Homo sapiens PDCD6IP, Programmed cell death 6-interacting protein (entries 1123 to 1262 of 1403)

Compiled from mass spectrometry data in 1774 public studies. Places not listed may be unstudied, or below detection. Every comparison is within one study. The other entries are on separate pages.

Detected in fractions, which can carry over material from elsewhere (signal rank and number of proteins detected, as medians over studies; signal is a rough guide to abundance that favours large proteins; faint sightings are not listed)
  aorta, anion exchange late peak — no. 320 of 1700 (1 study)
  brain, total lysate — no. 270 of 1100 (1 study)
  JEG-3 cells, extracellular vesicles — no. 330 of 1600 (1 study)
  virions (Human betaherpesvirus 5 with Homo sapiens) — no. 400 of 2300 (2 studies, 260 to 550)
  TOM-1 cells, cell surface — no. 410 of 2300 (1 study)
  colorectal cancer organoids, culture medium — no. 520 of 3700 (1 study)
  HS-5 cells, culture medium — no. 370 of 1900 (1 study)
  SK-BR-3 cells, membranes — no. 430 of 2500 (1 study)
  RPMI 8226 cells, cell surface — no. 460 of 2900 (2 studies, 430 to 500)
  iPSC-derived astrocytes, culture medium — no. 490 of 3100 (1 study)
  U2OS cells, SDS-insoluble fraction — no. 280 of 1000 (1 study)
  C-33 A cells, cytoplasm — no. 420 of 2300 (1 study)
  dental pulp stem cells, culture medium — no. 420 of 2300 (1 study)
  ascites, extracellular vesicles — no. 480 of 2900 (1 study)
  hemodialysis filter membrane eluate, eluate — no. 290 of 1000 (1 study)
  OVCAR-8 cells, cell surface — no. 330 of 1300 (1 study)
  skin, amyloid fibril extract — no. 390 of 1900 (1 study)
  SUP-B15 cells, cell surface — no. 440 of 2300 (1 study)
  brain white matter, myelin — no. 620 of 4600 (1 study)
  apoptotic bodies, extracellular vesicles — no. 440 of 2200 (1 study)
  angular gyrus, Sarkosyl-soluble fraction — no. 590 of 4000 (1 study)
  fetal cortex cerebroids, soluble ECM fraction — no. 490 of 2800 (1 study)
  platelets, secretome — no. 410 of 1900 (1 study)
  PNT2 cells, membranes — no. 530 of 3000 (1 study)
  H2228 cells, culture medium — no. 350 of 1300 (1 study)
  myotubes, culture medium — no. 480 of 2500 (1 study)
  adipocytes, culture medium — no. 390 of 1600 (1 study)
  H1299 cells, nuclear inclusions — no. 560 of 3300 (1 study)
  REH cells, cell surface — no. 470 of 2300 (1 study)
  retina, extracellular vesicles — no. 350 of 1300 (1 study)
  cerebral organoids, extracellular vesicles — no. 360 of 1300 (1 study)
  rhabdomyosarcoma cells, membranes — no. 670 of 4500 (1 study)
  HUVEC, extracellular matrix deposit — no. 420 of 1700 (1 study)
  IMR-5 cells, plasma membrane — no. 690 of 4500 (1 study)
  induced pluripotent stem cells, culture medium — no. 410 of 1600 (1 study)
  HCT116 cells, mitochondria — no. 540 of 2700 (1 study)
  H522 cells, culture medium — no. 370 of 1300 (1 study)
  RS4;11 cells, cell surface — no. 550 of 2600 (1 study)
  breast cancer cell lines, culture medium — no. 410 of 1500 (1 study)
  MDA-MB-231 cells, mitochondria — no. 490 of 2100 (1 study)
  cerebral cortex, microvessels — no. 840 of 6100 (1 study)
  kidney organoids, extracellular matrix — no. 650 of 3500 (1 study)
  glioblastoma cells, mitochondria-associated membranes — no. 950 of 7500 (1 study)
  PC-3 cells, membranes — no. 750 of 4600 (1 study)
  KOPN-8 cells, cell surface — no. 510 of 2100 (1 study)
  aorta, heparin cation exchange peak — no. 480 of 1900 (1 study)
  brain, sarkosyl-insoluble fraction — no. 560 of 2500 (1 study)
  retina, RIPA buffer extract — no. 760 of 4600 (1 study)
  HCT116 cells, nucleus — no. 680 of 3500 (1 study)
  retinal pigment epithelium, mitochondria-enriched fraction — no. 740 of 4100 (1 study)
  fetal cortex cerebroids, insoluble extracellular matrix fraction — no. 580 of 2500 (1 study)
  frontal cortex, aggregate-depleted supernatant — no. 460 of 1500 (1 study)
  THP-1 cells, culture medium — no. 520 of 2000 (1 study)
  HEK293 cells, nucleoplasm — no. 690 of 3400 (1 study)
  SU-DHL-5 cells, chromatin — no. 690 of 3400 (1 study)
  fibroblasts, nucleus (Homo sapiens with Murine respirovirus) — no. 980 of 6600 (1 study)
  RPE1 cells, chromatin — no. 820 of 4600 (1 study)
  NGP cells, plasma membrane — no. 900 of 5500 (1 study)
  ARH-77 cells, cell surface — no. 620 of 2500 (1 study)
  retina, lysis buffer extract — no. 840 of 4400 (1 study)
  fibroblasts, nucleus — no. 1000 of 6600 (1 study)
  P493-6 cells, membranes — no. 680 of 2700 (1 study)
  U2OS cells, mitochondria-enriched membranes — no. 810 of 3900 (1 study)
  T47D cells, mitochondria — no. 590 of 2100 (1 study)
  hippocampus, RIPA buffer extract — no. 840 of 4200 (1 study)
  iPSC-derived cardiac fibroblast matrix, decellularized extracellular matrix — no. 1000 of 5700 (1 study)
  lung, soluble fraction — no. 640 of 2300 (1 study)
  HEK293 cells, mitochondria — no. 990 of 5200 (4 studies, 770 to 1900)
  neuroblastoma xenograft, plasma membrane — no. 940 of 4300 (1 study)
  SH-SY5Y cells, plasma membrane — no. 980 of 4600 (1 study)
  U2OS cells, mitochondrial membranes — no. 870 of 3600 (1 study)
  umbilical vein endothelial cells, mitochondria (Homo sapiens with Acinetobacter baumannii) — no. 730 of 2600 (1 study)
  16HBE14o- cells, microvesicles — no. 900 of 3800 (1 study)
  N/TERT keratinocytes, cell surface — no. 780 of 2800 (1 study)
  liver, low-speed pellet — no. 920 of 3600 (1 study)
  HEK293 cells, polysome fractions 9-10 — no. 830 of 2900 (1 study)
  umbilical vein endothelial cells, mitochondria — no. 860 of 2900 (1 study)
  MDA-MB-231 cells, membranes — no. 1100 of 4300 (1 study)
  NB-EBC1 cells, plasma membrane — no. 1200 of 5000 (1 study)
  liver, microsomes — no. 1100 of 3800 (1 study)
  NLF cells, plasma membrane — no. 1200 of 4300 (1 study)
  SK-N-AS cells, plasma membrane — no. 1200 of 4400 (1 study)
  SK-N-BE(2)-C cells, plasma membrane — no. 1400 of 4900 (1 study)
  NBL-S cells, plasma membrane — no. 1400 of 4800 (1 study)
  16HBE14o- cells, microvesicles (Homo sapiens with Mycobacteroides abscessus) — no. 1300 of 4500 (1 study)

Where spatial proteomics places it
  cytosol — U2OS cells, NCI-H727 cells, Flp-In 293 cells, HFFF2 cells, HEK293 cells, SGBS adipocytes, SGBS preadipocytes, THP-1 cells, iNeurons, iPSC-CMs, CFBE41o- cells, A549 cells

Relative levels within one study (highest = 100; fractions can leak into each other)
  pleura cancer cell lines 100, thyroid cancer cells 89, haematopoietic and lymphoid cancer cell lines 80, stomach cancer cell lines 75, down to autonomic ganglia cancer cell lines 34
  induced pluripotent stem cells 100, neural progenitor cells 37, cortical neurons 32
  foreskin fibroblasts 100, embryoid bodies 82, embryonic stem cells 53
  BEL-1 cells cell surface 100, TOM-1 cells cell surface 77, BV-173 cells cell surface 69, SUP-B15 cells cell surface 67, down to SEM cells cell surface 7
  dermis 100, epidermis 97, stratum corneum 37, subcutis 32
  PL-21 cells 100, Mono-Mac-6 cells 95, U-937 cells 93, ME-1 cells 92, down to UT-7 cells 37
  AsPC-1 cells 100, Hs 766T cells 73, MIA PaCa-2 cells 56, PL45 cells 33
  NUGC cells 100, HFE cells 67, MKN cells 43
  fractions of trophectoderm stem cells: extracellular vesicles 100, whole 61, nanovesicles 12
  HEK293T cells 100, Jurkat cells 84, CAL-33 cells 65, SK-N-AS cells 41
  SNU-387 cells 100, HLE cells 42, Huh7 cells 41, HuH-1 cells 38, down to HepG2 cells 16
  K562 cells 100, BLM cells 95, NCI-H1975 cells 75, LPS141 cells 66, down to A431 cells 43
  AsPC-1 cells 100, HPAC cells 61, Panc 10.05 cells 58, SW1990 cells 57, down to MIA PaCa-2 cells 44
  SNU-387 cells 100, HLE cells 42, Huh7 cells 42, HuH-1 cells 39, down to HepG2 cells 16
  fractions of DiFi cells: extracellular vesicles 100, heavy extracellular vesicles 21
  MDA-MB-231 cells mitochondria 100, T47D cells mitochondria 76, MCF-12F cells mitochondria 5
  fractions of MDA-MB-231 cells: small extracellular vesicles 100, large extracellular vesicles 18, blebbisomes 17, motile vesicles 16

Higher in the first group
  human 22Rv1 prostate cancer cells | PeS-9 (4 µM, 48 h) vs DMSO vehicle | 1.8-fold (n=3)
  human 22Rv1 prostate cancer cells vs human RWPE-1 benign prostate epithelial cells | 22Rv1 prostate cancer cells vs benign RWPE-1 cells, both in MEM | 1.6-fold (n=3)
  extracellular vesicles isolated from human amniotic fluid | term vs second trimester gestation | 2.1-fold (n=6)
  large extracellular vesicles isolated from blood plasma of healthy adults | 7 days storage vs immediate processing, citrate tube | 14-fold (n=3)
  human Calu-3 cells | SARS-CoV-2 infection (24 h) vs mock | 1.8-fold (n=3)
  cerebrospinal fluid from human patients | subarachnoid hemorrhage vs control | 1.5-fold (n=4)
  differentiated epithelial cells of human colon organoids grown in vitro vs stem cells of human colon organoids grown in vitro | differentiated cells vs stem cells | 1.7-fold (n=3)
  human neural stem cells differentiated in culture for 14 days vs human neural stem cells in culture | 14 days of differentiation (PBS) vs undifferentiated | 1.8-fold (n=3)
  embryoid bodies differentiated from human HS980 embryonic stem cells vs human HS980 embryonic stem cells | embryoid body differentiation vs undifferentiated stem cells | 1.5-fold (n=3)
  FACS-sorted erythroid cells from in vitro differentiation of human CD34+ hematopoietic stem and progenitor cells | orthochromatic stage vs polychromatophilic stage | 1.6-fold (n=4)
  urea-soluble insoluble fraction of human HEK293 cells transfected with huntingtin exon 1 constructs | Httex1 72Q-GFP vs GFP alone | 4.4-fold (n=3)
  human HT-29 colorectal adenocarcinoma cells | 25 µM mitragynine (24 h) vs DMSO vehicle | 1.5-fold (n=5)
  human HT-29 colorectal adenocarcinoma cells | 50 µM mitragynine (24 h) vs DMSO vehicle | 1.7-fold (n=5)
  human iPSC-derived cardiomyocytes | day 60 vs day 5 of maturation, wild type | 3-fold (n=3)
  human induced pluripotent stem cells differentiated into keratinocytes in culture | day 17 of differentiation vs day 0 | 2.1-fold (n=5)
  human jejunal enteroids derived from adult stem cells | basal-out suspension culture vs Matrigel culture, both in differentiation medium for 6 days | 1.6-fold (n=4)
  human jejunal enteroids derived from adult stem cells | apical-out suspension culture vs Matrigel culture, both in differentiation medium for 6 days | 2.1-fold (n=4)
  lysosomes isolated by Lyso-IP from human K562 CRISPRi cells (total lysosomal extract) | MYLIP knockdown vs non-targeting control | 1.9-fold (n=3)
  lysosomes isolated by Lyso-IP from human K562 CRISPRi cells (total lysosomal extract) | ATP6V1E1 knockdown vs non-targeting control | 2.2-fold (n=3)
  adjacent non-tumour kidney tissue from patients with chromophobe renal cell carcinoma | chromophobe renal cell carcinoma tumour vs adjacent healthy kidney tissue | 1.6-fold (n=10)
  membrane proteins from human lung adenocarcinoma cell lines | CL1-5 cell line vs CL1-0 cell line | 2.1-fold (n=3)
  early-stage non-small cell lung cancer tumours | large cell neuroendocrine carcinoma vs adenocarcinoma | 1.5-fold (n=10)
  human MCF10A cells | TGF-β1 (10 days) vs untreated | 1.3-fold (n=2)
  human MCF7 breast cancer cells | long-term estrogen-deprived (LTED) vs parental, both serum-starved and unstimulated | 1.5-fold (n=3)
  human MDA-MB-231 breast cancer cells vs human MCF-10A breast epithelial cells | MDA-MB-231 triple-negative breast cancer cells vs non-tumorigenic MCF-10A cells | 1.9-fold (n=9)
  pancreatic cells differentiated in vitro from human embryonic stem cell line HUES8 | day 59 duct-like organoids vs day 13 pancreatic progenitors | 1.3-fold (n=3)
  human PC3 prostate cancer cells vs human RWPE-1 benign prostate epithelial cells | PC3 prostate cancer cells vs benign RWPE-1 cells, both in MEM | 2.6-fold (n=3)
  human ReNcell neural stem cells differentiated into neurons | day 8 vs day 0 of neuronal induction, 3D culture | 1.4-fold (n=2)
  human ReNcell neural stem cells differentiated into neurons | day 18 vs day 0 of neuronal induction, 3D culture | 1.7-fold (n=2)
  human naive pluripotent stem cells differentiated in 2D culture toward trophectoderm | 2% DMSO vs N2B27 medium without DMSO | 1.5-fold
  chromatin fraction of human U2OS cells | H2O2 (20 min) vs untreated | 1.6-fold (n=4)

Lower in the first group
  human A673 Ewing sarcoma cells | 3D culture vs 2D adherent culture, control shGFP cells | 1.3-fold (n=3)
  primary human brain astrocytes cultured from healthy cortical tissue | HIV-1 and SARS-CoV-2 co-infection vs mock | 1.4-fold (n=3)
  primary B cells isolated from human peripheral blood and cultured | EBV infection (4 days) vs uninfected | 1.6-fold (n=3)
  primary B cells isolated from human peripheral blood and cultured | EBV infection (7 days) vs uninfected | 1.5-fold (n=3)
  primary B cells isolated from human peripheral blood and cultured | EBV infection (14 days) vs uninfected | 1.5-fold (n=3)
  primary B cells isolated from human peripheral blood and cultured | EBV infection (28 days) vs uninfected | 1.6-fold (n=3)